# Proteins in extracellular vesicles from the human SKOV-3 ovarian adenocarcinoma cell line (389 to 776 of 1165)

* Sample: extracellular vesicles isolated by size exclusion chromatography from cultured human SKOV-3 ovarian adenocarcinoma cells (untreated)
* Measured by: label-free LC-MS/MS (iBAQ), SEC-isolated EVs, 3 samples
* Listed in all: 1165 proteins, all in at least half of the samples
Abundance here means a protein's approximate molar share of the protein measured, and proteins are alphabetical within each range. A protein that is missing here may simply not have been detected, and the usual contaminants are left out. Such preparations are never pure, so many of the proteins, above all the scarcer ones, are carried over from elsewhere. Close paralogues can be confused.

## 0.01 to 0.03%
Alanine--tRNA ligase, cytoplasmic (AARS1): usual location: cytoplasm and nucleus; Cytosolic acyl coenzyme A thioester hydrolase (ACOT7): usual location: cytoplasm and cytosol; Low molecular weight phosphotyrosine protein phosphatase (ACP1): usual location: cytoplasm; Long-chain-fatty-acid--CoA ligase 4 (ACSL4): usual location: mitochondrion and peroxisome; Alpha-actinin-4 (ACTN4): usual location: nucleus and cytoplasm; Alpha-centractin (ACTR1A): usual location: cytoplasm and cytoskeleton; Disintegrin and metalloproteinase domain-containing protein 10 (ADAM10): usual location: cell membrane and Golgi; Alcohol dehydrogenase class-3 (ADH5): usual location: cytoplasm; Type-1 angiotensin II receptor-associated protein (AGTRAP): usual location: endoplasmic reticulum and Golgi; Activator of 90 kDa heat shock protein ATPase homolog 1 (AHSA1): usual location: cytoplasm and cytosol; CD166 antigen (ALCAM): usual location: cell membrane and cell projection; Aldehyde dehydrogenase family 16 member A1 (ALDH16A1); Fructose-bisphosphate aldolase C (ALDOC); Annexin A3 (ANXA3); AP-2 complex subunit mu (AP2M1): usual location: cell membrane and membrane; ADP-ribosylation factor 5 (ARF5): usual location: Golgi and cytoplasm; Rho GDP-dissociation inhibitor 2 (ARHGDIB): usual location: cytoplasm and cytosol.
ADP-ribosylation factor-like protein 8B (ARL8B): usual location: late endosome membrane and lysosome; Actin-related protein 2/3 complex subunit 1A (ARPC1A): usual location: cytoplasm and cytoskeleton; Actin-related protein 2/3 complex subunit 1B (ARPC1B): usual location: cytoplasm and cytoskeleton; Actin-related protein 2/3 complex subunit 2 (ARPC2): usual location: cytoplasm and cytoskeleton; Asparagine synthetase [glutamine-hydrolyzing] (ASNS); Argininosuccinate synthase (ASS1): usual location: cytoplasm and cytosol; Bifunctional purine biosynthesis protein ATIC (ATIC): usual location: cytoplasm and cytosol; V-type proton ATPase subunit d 1 (ATP6V0D1): usual location: membrane and lysosome; V-type proton ATPase subunit G 1 (ATP6V1G1/ATP6V1G2): usual location: apical cell membrane; BAG family molecular chaperone regulator 2 (BAG2); BAR/IMD domain-containing adapter protein 2 (BAIAP2): usual location: cytoplasm and membrane; Flavin reductase (NADPH) (BLVRB): usual location: cytoplasm; Bone marrow stromal antigen 2 (BST2): usual location: Golgi and cell membrane; Calcyclin-binding protein (CACYBP): usual location: nucleus and cytoplasm; Calreticulin (CALR): usual location: endoplasmic reticulum and cytoplasm; Adenylyl cyclase-associated protein 1 (CAP1): usual location: cell membrane; F-actin-capping protein subunit beta (CAPZB): usual location: cytoplasm and cytoskeleton.
Carbonyl reductase [NADPH] 1 (CBR1): usual location: cytoplasm; Chromobox protein homolog 3 (CBX3): usual location: nucleus; CCN family member 1 (CCN1): usual location: secreted; CD109 antigen (CD109): usual location: cell membrane; Cell division control protein 42 homolog (CDC42): usual location: cell membrane and cytoplasm; CUB domain-containing protein 1 (CDCP1): usual location: cell membrane and secreted; Charged multivesicular body protein 2a (CHMP2A): usual location: late endosome membrane and nucleus; Charged multivesicular body protein 4b (CHMP4B): usual location: cytoplasm and cytosol; Charged multivesicular body protein 6 (CHMP6): usual location: endomembrane system and endosome membrane; Calcineurin B homologous protein 1 (CHP1): usual location: nucleus and cytoplasm; Claudin domain-containing protein 1 (CLDND1): usual location: cell junction and tight junction; C-type lectin domain family 11 member A (CLEC11A): usual location: cytoplasm and secreted; Chloride intracellular channel protein 4 (CLIC4): usual location: cytoplasm and cytoskeleton; Collagen alpha-1(XVII) chain (COL17A1): usual location: cell junction and hemidesmosome; Coatomer subunit alpha (COPA): usual location: cytoplasm and Golgi; Coatomer subunit beta (COPB1): usual location: cytoplasm and Golgi; Coatomer subunit gamma-1 (COPG1): usual location: cytoplasm and Golgi.
Pro-cathepsin H (CTSH): usual location: lysosome; CYFIP-related Rac1 interactor B (CYRIB): usual location: membrane and mitochondrion; Epithelial discoidin domain-containing receptor 1 (DDR1): usual location: cell membrane and secreted; ATP-dependent RNA helicase DDX19A (DDX19A/DDX19B): usual location: cytoplasm and nucleus; Probable ATP-dependent RNA helicase DDX5 (DDX5): usual location: nucleus and nucleolus; Deoxyribose-phosphate aldolase (DERA): usual location: cytoplasm and cytoplasmic granule; Disco-interacting protein 2 homolog B (DIP2B): usual location: cell projection and dendrite; Disks large homolog 1 (DLG1): usual location: cell membrane and basolateral cell membrane; Protein Dr1 (DR1): usual location: nucleus; Desmoplakin (DSP): usual location: cell junction and desmosome; Cytoplasmic dynein 1 heavy chain 1 (DYNC1H1): usual location: cytoplasm and cytoskeleton; Eukaryotic translation elongation factor 1 epsilon-1 (EEF1E1): usual location: cytoplasm and cytosol; EF-hand domain-containing protein D2 (EFHD2): usual location: membrane raft; 116 kDa U5 small nuclear ribonucleoprotein component (EFTUD2): usual location: nucleus; EH domain-containing protein 2 (EHD2): usual location: cell membrane and membrane; Eukaryotic translation initiation factor 2 subunit 1 (EIF2S1): usual location: cytoplasm and stress granule; Eukaryotic translation initiation factor 2 subunit 2 (EIF2S2): usual location: cytoplasm and cytosol.
Eukaryotic translation initiation factor 3 subunit D (EIF3D): usual location: cytoplasm; Eukaryotic translation initiation factor 3 subunit F (EIF3F): usual location: cytoplasm; Eukaryotic translation initiation factor 3 subunit H (EIF3H): usual location: cytoplasm; Eukaryotic translation initiation factor 3 subunit I (EIF3I): usual location: cytoplasm; Eukaryotic translation initiation factor 3 subunit M (EIF3M): usual location: cytoplasm; Eukaryotic initiation factor 4A-III (EIF4A3): usual location: nucleus and cytoplasm; Phenylalanine--tRNA ligase alpha subunit (FARSA): usual location: cytoplasm; Protocadherin Fat 1 (FAT1): usual location: cell membrane and nucleus; Protocadherin Fat 2 (FAT2): usual location: cell membrane and cell junction; F-box DNA helicase 1 (FBH1): usual location: nucleus and chromosome; rRNA 2'-O-methyltransferase fibrillarin (FBL): usual location: nucleus and nucleolus; Fermitin family homolog 3 (FERMT3): usual location: cell projection and podosome; Flotillin-2 (FLOT2): usual location: cell membrane and membrane; Follistatin (FST): usual location: secreted and nucleus; Ferritin heavy chain (FTH1): usual location: cytoplasm and lysosome; Ferritin light chain (FTL): usual location: cytoplasmic vesicle and autophagosome; RNA-binding protein FXR1 (FXR1): usual location: cytoplasm and cytoplasmic ribonucleoprotein granule.
Grancalcin (GCA): usual location: cytoplasm and cytoplasmic granule membrane; Glutamine--fructose-6-phosphate aminotransferase [isomerizing] 1 (GFPT1); GDP-L-fucose synthase (GFUS); GMP synthase [glutamine-hydrolyzing] (GMPS): usual location: cytoplasm and cytosol; Guanine nucleotide-binding protein subunit alpha-11 (GNA11): usual location: cell membrane and cytoplasm; Guanine nucleotide-binding protein subunit alpha-13 (GNA13): usual location: cell membrane and melanosome; Guanine nucleotide-binding protein G(s) subunit alpha isoforms XLas (GNAS): usual location: cell membrane and apical cell membrane; Guanine nucleotide-binding protein G(I)/G(S)/G(T) subunit beta-2 (GNB2/GNB4): usual location: cytoplasm and perinuclear region; Golgin subfamily A member 7 (GOLGA7): usual location: Golgi; G-protein coupled receptor family C group 5 member C (GPRC5C): usual location: cell membrane and cytoplasmic vesicle membrane; Growth factor receptor-bound protein 2 (GRB2): usual location: nucleus and cytoplasm; Glycogen synthase kinase-3 beta (GSK3B): usual location: cytoplasm and nucleus; Glutathione reductase, mitochondrial (GSR): usual location: mitochondrion and cytoplasm; Maleylacetoacetate isomerase (GSTZ1): usual location: cytoplasm; Histone deacetylase 2 (HDAC2): usual location: nucleus and cytoplasm; Hepatoma-derived growth factor (HDGF): usual location: nucleus and cytoplasm; High mobility group protein B1-like 1 (HMGB1P1/HMGB1): usual location: nucleus and chromosome.
Heterogeneous nuclear ribonucleoprotein A1 (HNRNPA1/HNRNPA1L2): usual location: nucleus and cytoplasm; Heterogeneous nuclear ribonucleoprotein D0 (HNRNPD): usual location: nucleus and cytoplasm; Heterogeneous nuclear ribonucleoprotein H (HNRNPH1/HNRNPH2): usual location: nucleus and nucleoplasm; Heterogeneous nuclear ribonucleoprotein U (HNRNPU): usual location: nucleus and chromosome; Heparan sulfate glucosamine 3-O-sulfotransferase 1 (HS3ST1): usual location: Golgi; Endoplasmin (HSP90B1): usual location: endoplasmic reticulum and sarcoplasmic reticulum lumen; Isoleucine--tRNA ligase, cytoplasmic (IARS1): usual location: cytoplasm and cytosol; Intercellular adhesion molecule 1 (ICAM1): usual location: membrane; Insulin-like growth factor-binding protein 7 (IGFBP7): usual location: secreted; Immunoglobulin superfamily member 8 (IGSF8): usual location: cell membrane; Interleukin enhancer-binding factor 2 (ILF2): usual location: nucleus and nucleolus; Scaffold protein ILK (ILK): usual location: cell junction and focal adhesion; Inosine-5'-monophosphate dehydrogenase 2 (IMPDH2): usual location: cytoplasm and nucleus; Importin-7 (IPO7): usual location: cytoplasm and nucleus; Ubiquitin-like protein ISG15 (ISG15): usual location: cytoplasm and secreted; Integrin alpha-2 (ITGA2): usual location: membrane; Integrin alpha-5 (ITGA5): usual location: cell membrane and cell junction.
KH domain-containing, RNA-binding, signal transduction-associated protein 1 (KHDRBS1): usual location: nucleus and cytoplasm; Kinesin-1 heavy chain (KIF5B): usual location: cytoplasm and cytoskeleton; Leucine--tRNA ligase, cytoplasmic (LARS1): usual location: cytoplasm; Putative RNA-binding protein Luc7-like 2 (LUC7L2): usual location: nucleus and nucleoplasm; Core histone macro-H2A.1 (MACROH2A1): usual location: nucleus and chromosome; Melanoma-associated antigen 4 (MAGEA4/MAGEA10); Dual specificity mitogen-activated protein kinase kinase 1 (MAP2K1): usual location: cytoplasm and cytoskeleton; Mitogen-activated protein kinase kinase kinase kinase 4 (MAP4K4): usual location: cytoplasm; Microtubule-associated protein RP/EB family member 2 (MAPRE2): usual location: cytoplasm and cytoskeleton; S-adenosylmethionine synthase isoform type-2 (MAT2A); Malate dehydrogenase, cytoplasmic (MDH1): usual location: cytoplasm and cytosol; Unconventional myosin-Ib (MYO1B); Unconventional myosin-Ic (MYO1C): usual location: cytoplasm and nucleus; Myoferlin (MYOF): usual location: cell membrane and nucleus; N-alpha-acetyltransferase 10 (NAA10): usual location: cytoplasm and nucleus; Nicotinamide phosphoribosyltransferase (NAMPT): usual location: nucleus and cytoplasm; N-acetylneuraminate-9-phosphate synthase (NANS).
Alpha-soluble NSF attachment protein (NAPA): usual location: cell membrane; Asparagine--tRNA ligase, cytoplasmic (NARS1): usual location: cytoplasm; Nicastrin (NCSTN): usual location: membrane and cytoplasmic vesicle membrane; NEDD4 family-interacting protein 1 (NDFIP1): usual location: endosome membrane and Golgi; Nectin-2 (NECTIN2): usual location: cell membrane; Na(+)/H(+) exchange regulatory cofactor NHE-RF1 (NHERF1): usual location: cytoplasm and apical cell membrane; NACHT, LRR and PYD domains-containing protein 2 (NLRP2): usual location: cytoplasm; Cytosolic purine 5'-nucleotidase (NT5C2): usual location: cytoplasm and cytosol; Nuclear migration protein nudC (NUDC): usual location: cytoplasm and cytoskeleton; Nuclear mitotic apparatus protein 1 (NUMA1): usual location: nucleus and nucleoplasm; 2'-5'-oligoadenylate synthase 3 (OAS3): usual location: cytoplasm and nucleus; Obg-like ATPase 1 (OLA1): usual location: cytoplasm and nucleus; Protein disulfide-isomerase (P4HB): usual location: endoplasmic reticulum and melanosome; Polyadenylate-binding protein 1 (PABPC1): usual location: cytoplasm and stress granule; Protein kinase C and casein kinase substrate in neurons protein 2 (PACSIN2): usual location: cytoplasm and cytoskeleton; Protein mono-ADP-ribosyltransferase PARP4 (PARP4): usual location: cytoplasm and nucleus; Beta-parvin (PARVB): usual location: cell junction and focal adhesion.
Poly(rC)-binding protein 2 (PCBP2): usual location: nucleus and cytoplasm; Protein disulfide-isomerase A3 (PDIA3): usual location: endoplasmic reticulum and melanosome; Peflin (PEF1): usual location: cytoplasm and endoplasmic reticulum; Membrane-associated progesterone receptor component 1 (PGRMC1): usual location: microsome membrane and smooth endoplasmic reticulum membrane; Pleckstrin homology-like domain family A member 1 (PHLDA1): usual location: cytoplasm and cytoplasmic vesicle; Urokinase-type plasminogen activator (PLAU): usual location: secreted; Procollagen-lysine,2-oxoglutarate 5-dioxygenase 1 (PLOD1): usual location: rough endoplasmic reticulum membrane; Plexin-B2 (PLXNB2): usual location: cell membrane; DNA-directed RNA polymerases I, II, and III subunit RPABC1 (POLR2E): usual location: nucleus and nucleolus; Inorganic pyrophosphatase (PPA1): usual location: cytoplasm; Serine/threonine-protein phosphatase 2A catalytic subunit alpha isoform (PPP2CA/PPP2CB): usual location: cytoplasm and nucleus; Serine/threonine-protein phosphatase 2A 65 kDa regulatory subunit A alpha isoform (PPP2R1A): usual location: cytoplasm and nucleus; Serine/threonine-protein phosphatase 2A 55 kDa regulatory subunit B alpha isoform (PPP2R2A); Peroxiredoxin-2 (PRDX2): usual location: cytoplasm; Peroxiredoxin-5, mitochondrial (PRDX5): usual location: mitochondrion and cytoplasm; cAMP-dependent protein kinase type I-alpha regulatory subunit (PRKAR1A): usual location: cell membrane; Pre-mRNA-processing factor 19 (PRPF19): usual location: nucleus and nucleoplasm.
Proteasome subunit beta type-1 (PSMB1): usual location: cytoplasm and nucleus; 26S proteasome non-ATPase regulatory subunit 13 (PSMD13); 26S proteasome non-ATPase regulatory subunit 14 (PSMD14); 26S proteasome non-ATPase regulatory subunit 4 (PSMD4); 26S proteasome non-ATPase regulatory subunit 7 (PSMD7); 26S proteasome non-ATPase regulatory subunit 8 (PSMD8); Proteasome activator complex subunit 1 (PSME1); Proteasome activator complex subunit 3 (PSME3): usual location: nucleus and cytoplasm; Inactive tyrosine-protein kinase 7 (PTK7): usual location: membrane and cell junction; Pyrroline-5-carboxylate reductase 3 (PYCR3): usual location: cytoplasm; Ras-related protein Rab-10 (RAB10): usual location: cytoplasmic vesicle membrane and Golgi; Ras-related protein Rab-14 (RAB14): usual location: recycling endosome and early endosome membrane; Ras-related protein Rab-34 (RAB34): usual location: cytoplasm and Golgi; Ras-related protein Rab-35 (RAB35): usual location: cell membrane and membrane; Ras-related protein Rab-8A (RAB8A): usual location: cell membrane and Golgi; Histone-binding protein RBBP4 (RBBP4): usual location: nucleus and chromosome; Regulator of chromosome condensation (RCC1): usual location: nucleus and chromosome.
GTP-binding protein Rheb (RHEB): usual location: endomembrane system and lysosome; Large ribosomal subunit protein uL1 (RPL10A): usual location: cytoplasm; Large ribosomal subunit protein eL24 (RPL24): usual location: cytoplasm; Large ribosomal subunit protein uL6 (RPL9): usual location: cytoplasm; Ras-related protein R-Ras2 (RRAS2): usual location: cell membrane and Golgi; Reticulon-4 (RTN4): usual location: endoplasmic reticulum and cell membrane; Protein S100-A13 (S100A13): usual location: cytoplasm and secreted; Scavenger receptor class B member 1 (SCARB1): usual location: cell membrane and membrane; 45 kDa calcium-binding protein (SDF4): usual location: Golgi and cytoplasm; Septin-11 (SEPTIN11/SEPTIN6): usual location: cytoplasm and cytoskeleton; Septin-2 (SEPTIN2): usual location: cytoplasm and cytoskeleton; Septin-9 (SEPTIN9): usual location: cytoplasm and cytoskeleton; SERPINE1 mRNA-binding protein 1 (SERBP1): usual location: cytoplasm and nucleus; Plasminogen activator inhibitor 2 (SERPINB2): usual location: cytoplasm and secreted; Plasminogen activator inhibitor 1 (SERPINE1): usual location: secreted; Splicing factor 3B subunit 3 (SF3B3): usual location: nucleus; Neutral amino acid transporter A (SLC1A4): usual location: membrane and melanosome.
Sodium-dependent phosphate transporter 2 (SLC20A2): usual location: cell membrane and apical cell membrane; Adenosine 3'-phospho 5'-phosphosulfate transporter 1 (SLC35B2): usual location: Golgi; Sodium-coupled neutral amino acid symporter 2 (SLC38A2): usual location: cell membrane; Sodium-coupled neutral amino acid transporter 5 (SLC38A5): usual location: cell membrane; Choline transporter-like protein 1 (SLC44A1): usual location: cell membrane and mitochondrion; Staphylococcal nuclease domain-containing protein 1 (SND1): usual location: cytoplasm and nucleus; U5 small nuclear ribonucleoprotein 40 kDa protein (SNRNP40): usual location: nucleus; Spectrin alpha chain, non-erythrocytic 1 (SPTAN1): usual location: cytoplasm and cytoskeleton; Spectrin beta chain, non-erythrocytic 1 (SPTBN1): usual location: cytoplasm and cytoskeleton; Sequestosome-1 (SQSTM1): usual location: cytoplasmic vesicle and autophagosome; Serine/arginine-rich splicing factor 5 (SRSF5): usual location: nucleus; Stress-induced-phosphoprotein 1 (STIP1): usual location: cytoplasm and nucleus; Stathmin (STMN1): usual location: cytoplasm and cytoskeleton; Syntaxin-4 (STX4): usual location: cell membrane and cell projection; Syntaxin-binding protein 3 (STXBP3): usual location: cytoplasm and cytosol; Activated RNA polymerase II transcriptional coactivator p15 (SUB1): usual location: nucleus; Heterogeneous nuclear ribonucleoprotein Q (SYNCRIP): usual location: cytoplasm and microsome.
Transmembrane 9 superfamily member 2 (TM9SF2): usual location: endosome membrane and Golgi; DNA topoisomerase 1 (TOP1): usual location: nucleus and nucleolus; Tropomyosin alpha-3 chain (TPM3): usual location: cytoplasm and cytoskeleton; E3 ubiquitin/ISG15 ligase TRIM25 (TRIM25): usual location: cytoplasm and stress granule; Tubulin alpha-1C chain (TUBA1C): usual location: cytoplasm and cytoskeleton; Elongation factor Tu, mitochondrial (TUFM): usual location: mitochondrion; SUMO-activating enzyme subunit 2 (UBA2): usual location: cytoplasm and nucleus; E3 ubiquitin-protein ligase UBR4 (UBR4): usual location: cytoplasm and cytoskeleton; Ubiquitin carboxyl-terminal hydrolase 7 (USP7): usual location: nucleus and cytoplasm; Synaptic vesicle membrane protein VAT-1 homolog (VAT1): usual location: cytoplasm and mitochondrion; Vinculin (VCL): usual location: cell membrane and cell junction; Transitional endoplasmic reticulum ATPase (VCP): usual location: cytoplasm and cytosol; Vacuolar protein sorting-associated protein 35 (VPS35): usual location: cytoplasm and membrane; Vacuolar protein sorting-associated protein VTA1 homolog (VTA1): usual location: cytoplasm and endosome membrane; WW domain-binding protein 2 (WBP2): usual location: cytoplasm and nucleus; Methylosome protein WDR77 (WDR77): usual location: nucleus and cytoplasm; Exportin-1 (XPO1): usual location: cytoplasm and nucleus.
Tyrosine--tRNA ligase, cytoplasmic (YARS1): usual location: cytoplasm and nucleus.

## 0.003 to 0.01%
ATP-binding cassette sub-family E member 1 (ABCE1): usual location: cytoplasm and mitochondrion; Abl interactor 1 (ABI1): usual location: cytoplasm and nucleus; Acetyl-CoA carboxylase 1 (ACACA): usual location: cytoplasm and cytosol; Aggrecan core protein (ACAN): usual location: secreted and extracellular space; Actin-like protein 6A (ACTL6A): usual location: nucleus; S-adenosylhomocysteine hydrolase-like protein 1 (AHCYL1/AHCYL2): usual location: endoplasmic reticulum and cytoplasm; Aldo-keto reductase family 1 member A1 (AKR1A1): usual location: cytoplasm and cytosol; AP-2 complex subunit alpha-1 (AP2A1): usual location: cell membrane and membrane; Plasma membrane calcium-transporting ATPase 1 (ATP2B1): usual location: cell membrane and basolateral cell membrane; ATR-interacting protein (ATRIP): usual location: nucleus; Basal cell adhesion molecule (BCAM): usual location: cell membrane; Calpain-1 catalytic subunit (CAPN1): usual location: cytoplasm and cell membrane; Caveolae-associated protein 1 (CAVIN1): usual location: membrane and caveola; Complement factor I (CFI): usual location: secreted and extracellular space; Coatomer subunit beta' (COPB2): usual location: cytoplasm and cytosol; Copine-1 (CPNE1): usual location: nucleus and cytoplasm; Citrate synthase, mitochondrial (CS): usual location: mitochondrion; Cold shock domain-containing protein E1 (CSDE1): usual location: cytoplasm and stress granule; Cathepsin D (CTSD): usual location: lysosome and melanosome; Cytoplasmic FMR1-interacting protein 1 (CYFIP1): usual location: cytoplasm and perinuclear region.
Dynactin subunit 2 (DCTN2): usual location: cytoplasm and cytoskeleton; Probable ATP-dependent RNA helicase DDX17 (DDX17): usual location: nucleus and nucleolus; Nucleolar RNA helicase 2 (DDX21): usual location: nucleus and nucleolus; Spliceosome RNA helicase DDX39B (DDX39B/DDX39A): usual location: nucleus and cytoplasm; Protein DEK (DEK): usual location: nucleus; ATP-dependent RNA helicase DHX15 (DHX15): usual location: nucleus and nucleolus; DnaJ homolog subfamily A member 2 (DNAJA2): usual location: membrane; DnaJ homolog subfamily B member 1 (DNAJB1): usual location: cytoplasm and nucleus; Desmoglein-2 (DSG2): usual location: cell membrane and cell junction; Cytoplasmic dynein 1 light intermediate chain 1 (DYNC1LI1): usual location: cytoplasm and chromosome; Probable rRNA-processing protein EBP2 (EBNA1BP2): usual location: nucleus and nucleolus; Ephrin-B1 (EFNB1): usual location: cell membrane and membrane raft; EH domain-containing protein 3 (EHD3): usual location: recycling endosome membrane and cell membrane; Eukaryotic translation initiation factor 3 subunit G (EIF3G): usual location: cytoplasm and nucleus; Eukaryotic initiation factor 4A-II (EIF4A2); Echinoderm microtubule-associated protein-like 2 (EML2): usual location: cytoplasm and cytoskeleton; Bifunctional glutamate/proline--tRNA ligase (EPRS1): usual location: cytoplasm and cytosol; Protein FAM3C (FAM3C): usual location: secreted and cytoplasmic vesicle; Tumor necrosis factor receptor superfamily member 6 (FAS): usual location: cell membrane and membrane raft; Fibulin-1 (FBLN1): usual location: secreted and extracellular space.
Peptidyl-prolyl cis-trans isomerase FKBP4 (FKBP4): usual location: cytoplasm and cytosol; Fascin (FSCN1): usual location: cytoplasm and cytosol; Far upstream element-binding protein 1 (FUBP1): usual location: nucleus; Neutral alpha-glucosidase AB (GANAB): usual location: endoplasmic reticulum and Golgi; H/ACA ribonucleoprotein complex subunit 1 (GAR1): usual location: nucleus and nucleolus; Trifunctional purine biosynthetic protein adenosine-3 (GART); Rab GDP dissociation inhibitor alpha (GDI1): usual location: cytoplasm and Golgi; Golgi-associated plant pathogenesis-related protein 1 (GLIPR2): usual location: Golgi; Eukaryotic peptide chain release factor GTP-binding subunit ERF3A (GSPT1); Glycogen [starch] synthase, muscle (GYS1); Hyaluronan and proteoglycan link protein 3 (HAPLN3): usual location: secreted and extracellular space; Histone deacetylase 1 (HDAC1): usual location: nucleus; Hypoxanthine-guanine phosphoribosyltransferase (HPRT1): usual location: cytoplasm; Hypoxia up-regulated protein 1 (HYOU1): usual location: endoplasmic reticulum; Interleukin enhancer-binding factor 3 (ILF3): usual location: nucleus and nucleolus; Integrin alpha-V (ITGAV): usual location: cell membrane and cell junction; Integral membrane protein 2B (ITM2B): usual location: Golgi and cell membrane; Importin subunit alpha-5 (KPNA1): usual location: cytoplasm and nucleus; Importin subunit alpha-4 (KPNA3/KPNA4): usual location: cytoplasm and nucleus; Laminin subunit alpha-3 (LAMA3): usual location: secreted and extracellular space.
Laminin subunit beta-3 (LAMB3): usual location: secreted and extracellular space; Lysosome-associated membrane glycoprotein 2 (LAMP2): usual location: lysosome and endosome membrane; LIM and senescent cell antigen-like-containing domain protein 1 (LIMS1/LIMS2): usual location: cell junction and focal adhesion; Prelamin-A/C (LMNA): usual location: nucleus and nucleoplasm; Leucine-rich PPR motif-containing protein, mitochondrial (LRPPRC): usual location: mitochondrion and nucleus; Mitogen-activated protein kinase 1 (MAPK1): usual location: cytoplasm and cytoskeleton; Microtubule-associated protein RP/EB family member 1 (MAPRE1): usual location: cytoplasm and cytoskeleton; Serine/threonine-protein kinase MARK2 (MARK2): usual location: cell membrane and cytoplasm; Methionine--tRNA ligase, cytoplasmic (MARS1): usual location: cytoplasm and cytosol; Myelin protein zero-like protein 1 (MPZL1): usual location: membrane; Unconventional myosin-VI (MYO6): usual location: Golgi and nucleus; N-alpha-acetyltransferase 15, NatA auxiliary subunit (NAA15): usual location: cytoplasm and nucleus; Nck-associated protein 1 (NCKAP1): usual location: cell membrane and cell projection; Nucleolin (NCL): usual location: nucleus and nucleolus; Protein NDRG3 (NDRG3); Non-POU domain-containing octamer-binding protein (NONO): usual location: nucleus and nucleolus; Nucleolar protein 58 (NOP58): usual location: nucleus and nucleolus; Netrin-4 (NTN4): usual location: secreted and extracellular space; Mimecan (OGN): usual location: secreted and extracellular space; Ubiquitin thioesterase OTUB1 (OTUB1): usual location: cytoplasm.
Platelet-activating factor acetylhydrolase IB subunit beta (PAFAH1B1): usual location: cytoplasm and cytoskeleton; Poly(rC)-binding protein 1 (PCBP1): usual location: nucleus and cytoplasm; Phosphoenolpyruvate carboxykinase [GTP], mitochondrial (PCK2): usual location: mitochondrion; Programmed cell death protein 10 (PDCD10): usual location: cytoplasm and Golgi; Phosducin-like protein 3 (PDCL3): usual location: cytoplasm and perinuclear region; PDZ and LIM domain protein 1 (PDLIM1): usual location: cytoplasm and cytoskeleton; Prefoldin subunit 6 (PFDN6); 6-phosphogluconate dehydrogenase, decarboxylating (PGD): usual location: cytoplasm; Phosphoglucomutase-1 (PGM1): usual location: cytoplasm; Plectin (PLEC): usual location: cytoplasm and cytoskeleton; Phospholipid scramblase 3 (PLSCR3): usual location: mitochondrion and nucleus; DNA-directed RNA polymerases I and III subunit RPAC1 (POLR1C): usual location: nucleus and nucleolus; Amidophosphoribosyltransferase (PPAT); Serine/threonine-protein phosphatase PP1-gamma catalytic subunit (PPP1CC): usual location: cytoplasm and nucleus; DNA-dependent protein kinase catalytic subunit (PRKDC): usual location: nucleus and nucleolus; Pre-mRNA-processing-splicing factor 8 (PRPF8): usual location: nucleus; Ribose-phosphate pyrophosphokinase 2 (PRPS2); Presenilin-1 (PSEN1): usual location: endoplasmic reticulum and Golgi; Proteasome subunit alpha type-4 (PSMA4): usual location: cytoplasm and nucleus; Proteasome subunit alpha type-6 (PSMA6): usual location: cytoplasm and nucleus.
Proteasome subunit beta type-5 (PSMB5): usual location: cytoplasm and nucleus; Proteasome subunit beta type-8 (PSMB8): usual location: cytoplasm and nucleus; Proteasome activator complex subunit 2 (PSME2); Proteasome activator complex subunit 4 (PSME4): usual location: cytoplasm and cytosol; Ras-related protein Rab-21 (RAB21): usual location: endoplasmic reticulum and Golgi; Ras-related protein Rab-22A (RAB22A): usual location: endosome membrane and cell membrane; Ras-related protein Rab-32 (RAB32): usual location: mitochondrion and cytoplasmic vesicle; UV excision repair protein RAD23 homolog B (RAD23B): usual location: nucleus and cytoplasm; Arginine--tRNA ligase, cytoplasmic (RARS1): usual location: cytoplasm and cytosol; ATP-dependent DNA helicase Q1 (RECQL): usual location: nucleus; Large ribosomal subunit protein eL20 (RPL18A): usual location: cytoplasm; Ribonucleoside-diphosphate reductase large subunit (RRM1): usual location: cytoplasm; Ribosomal L1 domain-containing protein 1 (RSL1D1): usual location: nucleus and nucleolus; Secretory carrier-associated membrane protein 3 (SCAMP3): usual location: membrane; Lysosome membrane protein 2 (SCARB2): usual location: lysosome; Serpin B5 (SERPINB5): usual location: secreted and extracellular space; Protein SET (SET/SETSIP): usual location: cytoplasm and cytosol; Splicing factor 3A subunit 3 (SF3A3): usual location: nucleus; Splicing factor, proline- and glutamine-rich (SFPQ): usual location: nucleus and cytoplasm; Serine hydroxymethyltransferase, mitochondrial (SHMT2): usual location: mitochondrion and cytoplasm.
S-phase kinase-associated protein 1 (SKP1); Metal cation symporter ZIP14 (SLC39A14): usual location: cell membrane and apical cell membrane; U1 small nuclear ribonucleoprotein A (SNRPA/SNRPB2): usual location: nucleus; U2 small nuclear ribonucleoprotein A' (SNRPA1): usual location: nucleus; SLIT-ROBO Rho GTPase-activating protein 2 (SRGAP2): usual location: cell membrane and cell projection; Signal recognition particle subunit SRP72 (SRP72): usual location: cytoplasm and endoplasmic reticulum; Serine/arginine-rich splicing factor 10 (SRSF10): usual location: nucleus and cytoplasm; Threonine--tRNA ligase 1, cytoplasmic (TARS1): usual location: cytoplasm; Transmembrane protein 106B (TMEM106B): usual location: late endosome membrane and lysosome; Transportin-1 (TNPO1): usual location: cytoplasm and nucleus; Putative tenascin-XA (TNXA/TNXB); TOM1-like protein 1 (TOM1L1): usual location: Golgi and endosome membrane; Nucleoprotein TPR (TPR): usual location: nucleus and nuclear pore complex; Tumor susceptibility gene 101 protein (TSG101): usual location: cytoplasm and early endosome membrane; Tetraspanin-1 (TSPAN1): usual location: cell membrane and lysosome; Tetraspanin-15 (TSPAN15): usual location: cell membrane and late endosome membrane; Tetraspanin-9 (TSPAN9): usual location: membrane; Tubulin gamma-1 chain (TUBG1/TUBG2): usual location: cytoplasm and cytoskeleton; Ubiquitin-conjugating enzyme E2 variant 2 (UBE2V2/UBE2V1); UDP-glucose 6-dehydrogenase (UGDH).
Ubiquitin carboxyl-terminal hydrolase 14 (USP14): usual location: cytoplasm and cell membrane; UDP-glucuronic acid decarboxylase 1 (UXS1): usual location: Golgi; Valine--tRNA ligase (VARS1); Vacuolar protein sorting-associated protein 26A (VPS26A): usual location: cytoplasm and endosome membrane; Vacuolar protein sorting-associated protein 29 (VPS29): usual location: cytoplasm and membrane; Actin-binding protein WASF2 (WASF2): usual location: cytoplasm and cytoskeleton; Exportin-7 (XPO7): usual location: cytoplasm and nucleus; Zinc finger CCCH-type antiviral protein 1 (ZC3HAV1): usual location: cytoplasm and nucleus; DBIRD complex subunit ZNF326 (ZNF326): usual location: nucleus.